Hcn2 Potassium/sodium hyperpolarization-activated cyclic nucleotide-gated channel 2 in Mus musculus

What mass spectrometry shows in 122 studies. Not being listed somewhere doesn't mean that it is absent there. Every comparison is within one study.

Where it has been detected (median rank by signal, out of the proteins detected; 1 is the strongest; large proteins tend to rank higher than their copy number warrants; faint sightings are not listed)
- brainstem: #880 of 5000 (2 studies)
- ventral tegmental area: #740 of 3200 (1 study)
- thalamus: #1300 of 8800 (1 study)
- spinal cord: #870 of 2600 (4 studies, 620 to 980)
- hypothalamus: #1400 of 6200 (6 studies, 1200 to 1600)
- corpus callosum: #1400 of 5100 (2 studies, 1300 to 1600)
- cerebellum: #1600 of 5500 (9 studies, middle half 1300 to 2000)
- dentate gyrus: #1300 of 3800 (2 studies)
- brain: #1800 of 5800 (31 studies, middle half 1400 to 2400)
- cortex: #1800 of 5400 (2 studies, 1100 to 2400)
- striatum: #2100 of 6100 (6 studies, 1900 to 3000)
- cerebral cortex: #2200 of 6500 (10 studies, middle half 1600 to 2900)
- olfactory bulb: #2000 of 5200 (2 studies, 1400 to 2600)
- frontal cortex: #2000 of 5400 (2 studies, 1800 to 2200)
- prefrontal cortex: #2300 of 6200 (3 studies, 2200 to 2900)
- astrocytes: #2300 of 6200 (1 study)
- hippocampus: #2300 of 5300 (23 studies, middle half 2100 to 2800)
- nucleus accumbens: #2400 of 5400 (1 study)
- forebrain: #3200 of 7600 (1 study)
- midbrain: #3100 of 5100 (1 study)
- primary neurons: #4200 of 9200 (1 study)
- dorsal root ganglion: #4200 of 8800 (2 studies, 4100 to 4400)
- retina: #3900 of 7300 (1 study)
- cortical neurons: #4300 of 8600 (1 study)
- kidney: #4500 of 7300 (2 studies, 2300 to 6800)
- hippocampal graft (Homo sapiens with Mus musculus): #5100 of 7600 (1 study)
- hippocampal neurons: #5200 of 8000 (1 study)

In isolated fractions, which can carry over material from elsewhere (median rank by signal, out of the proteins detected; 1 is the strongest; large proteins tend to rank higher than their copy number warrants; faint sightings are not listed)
- brain, myelin: #210 of 1300 (2 studies, 190 to 230)
- brain and spinal cord, myelin: #400 of 4400 (1 study)
- brain, membranes: #400 of 3900 (3 studies, 270 to 570)
- forebrain, integral membranes: #400 of 1900 (1 study)
- spinal cord, insoluble fraction: #790 of 3800 (1 study)
- inferior colliculus, synaptosome-enriched P2 fraction: #1100 of 4700 (1 study)
- cerebral cortex, synaptoneurosomes: #2000 of 8600 (1 study)
- hippocampus, synaptosomes: #1800 of 6600 (2 studies, 1100 to 2400)
- striatum, synaptosomes: #2100 of 7800 (1 study)
- cerebral cortex, synaptosomes: #2300 of 8100 (1 study)

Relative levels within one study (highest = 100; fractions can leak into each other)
- brain 100, kidney 13, liver 7
- brain 100, kidney 15, liver 15
- brain 100
- dorsal spinal cord 100, dorsal root ganglion 18
- tectum 100, striatum 67, cerebellum 61, frontal cortex 55, down to hippocampus 36

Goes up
- brain of C57BL/6J mice | 4 weeks vs 1 week of age | 3.6-fold (n=9)

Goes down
- cerebellum of adult mice | insulin glargine vs vehicle, in Atm knockout | 1.9-fold (n=3)

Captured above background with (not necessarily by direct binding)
- streptavidin pull-downs of biotinylated proteins from isolated cortical blood vessels of adult mice with astrocyte-specific AAV expression | astrocyte TurboID endfoot pull-down vs tdTomato control pull-down, both PBS-injected | quantified only in TurboID PBS (n=3)
- streptavidin pull-downs of biotinylated proteins from isolated cortical blood vessels of adult mice with astrocyte-specific AAV expression | astrocyte TurboID endfoot pull-down vs tdTomato control pull-down, both LPS-injected | quantified only in TurboID LPS (n=3)
- anti-14-3-3θ pull-downs from cortex of 3-month-old mice vs rabbit IgG control pull-downs from cortex of 3-month-old mice | anti-14-3-3θ pull-down vs rabbit IgG pull-down in Cre control mice | 9.6-fold (n=12)

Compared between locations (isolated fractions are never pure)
- Mus musculus | isolated brain endothelial cells vs full brain tissue | 14-fold lower (n=4)
- Mus musculus | dorsal spinal cord vs dorsal root ganglia | 5.2-fold higher (n=6)
- Mus musculus | kidney vs brain | 8-fold lower (n=2)
- Mus musculus | kidney vs brain | 6.6-fold lower (n=2)
- Mus musculus | liver vs brain | 14-fold lower (n=2)
- Mus musculus | liver vs brain | 6.6-fold lower (n=2)

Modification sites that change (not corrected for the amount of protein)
- S641 phosphorylation (O88703): cultured hippocampal neurons from mouse embryos (DIV21) | high KCl (56 mM, 5 min) vs low KCl (5.6 mM, 5 min) | 1.7-fold higher (n=4)
- S726 phosphorylation (O88703): brain (anterior left hemisphere) of mice | P301S (PS19) tauopathy model vs wild type | 1.8-fold higher (n=4)
- S726 phosphorylation (O88703): hippocampus of adult male C57BL/6N mice | pilocarpine-induced status epilepticus vs mock treatment, both 4 h after, diazepam given to both | 1.4-fold higher (n=4)
- S818 phosphorylation (O88703): hippocampus of adult male C57BL/6N mice | pilocarpine-induced status epilepticus vs mock treatment, both 4 h after, diazepam given to both | 1.3-fold higher (n=4)